# SBNO2 (Protein strawberry notch homolog 2) in Homo sapiens

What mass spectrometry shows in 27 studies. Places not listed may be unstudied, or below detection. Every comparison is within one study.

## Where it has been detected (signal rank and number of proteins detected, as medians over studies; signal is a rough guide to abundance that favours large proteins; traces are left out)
* adrenal gland; #2300 of 6300 (1 study)
* lymphoma cell lines; #3100 of 9100 (1 study)
* Flp-In T-REx 293 cells; #3000 of 8300 (1 study)
* BT-474 cells; #3600 of 8000 (2 studies, 3200 to 3900)
* SEM cells; #3700 of 8100 (1 study)
* SH-SY5Y cells; #4800 of 9200 (2 studies, 4400 to 5200)
* pelvis; #3800 of 5400 (1 study)
* MAST109 cells; #4800 of 8700 (1 study)
* Mast97 cells; #4900 of 8700 (1 study)
* KCNR cells; #5000 of 8700 (1 study)
* PANC-1 cells; #5000 of 7600 (2 studies, 4300 to 5600)
* HEK293 cells; #5700 of 9900 (2 studies, 5500 to 5900)
* NCI-H1975 cells; #5300 of 7900 (1 study)
* A431 cells; #5400 of 7900 (1 study)
* kidney tubular epithelial cells; #6300 of 9200 (1 study)

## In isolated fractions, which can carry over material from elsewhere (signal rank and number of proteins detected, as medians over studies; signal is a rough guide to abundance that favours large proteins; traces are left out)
* skin fibroblasts, extracellular vesicles; #140 of 520 (1 study)

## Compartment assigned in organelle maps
* nucleus; NCI-H1975 cells, NCI-H2009 cells

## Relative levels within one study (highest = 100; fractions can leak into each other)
* HCC70 cells 100, SK-BR-3 cells 83, HCC1187 cells 78, MCF7 cells 77, down to HCC1937 cells 56
* ALL-PO cells 100, NALL-1 cells 83, MHH-CALL-4 cells 71, Kasumi-10 cells 68, down to MOLT-13 cells 37

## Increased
* human ASC/TERT1 adipose-derived mesenchymal stem cells carrying an empty vector; osteogenic induction for 14 days vs growth medium (day 0), mock control cells: 3.6-fold (n=3)
* human HMC3 microglia cells; PLD3 knockout vs wild type: 1.6-fold (n=3)
* human IMR90 lung fibroblasts; 8 uM Bortezomib (4 h) vs untreated, proliferative cells: 1.6-fold (n=4)
* human IMR90 lung fibroblasts; 8 uM Bortezomib (4 h) vs untreated, senescent cells: 1.6-fold (n=4)
* preterm infant-derived intestinal epithelial organoid monolayers; LPS and flagellin (3 h) vs untreated: 1.5-fold (n=30)
* human KOLF2.1J iPSCs differentiated into neurons in culture; day 7 of neuronal differentiation vs undifferentiated iPSCs: 5.7-fold (n=5)

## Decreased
* embryoid bodies differentiated from human HS980 embryonic stem cells vs human HS980 embryonic stem cells; embryoid body differentiation vs undifferentiated stem cells: 1.5-fold (n=3)
* human NCI-H660 cells; compound T (48 h) vs DMSO: quantified only in H660 DMSO (n=3)
* human PaTu-8988T pancreatic cancer cells; 5 uM brequinar (24 h) vs DMSO: 1.7-fold (n=3)

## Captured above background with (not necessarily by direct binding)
* streptavidin pull-downs of biotinylated proteins from human RKO cells expressing TurboID-TRIM52 vs streptavidin pull-downs of biotinylated proteins from human RKO cells expressing TurboID-EGFP; TurboID-TRIM52 pull-down vs TurboID-EGFP pull-down, both with epoxomicin: 3.8-fold (n=3)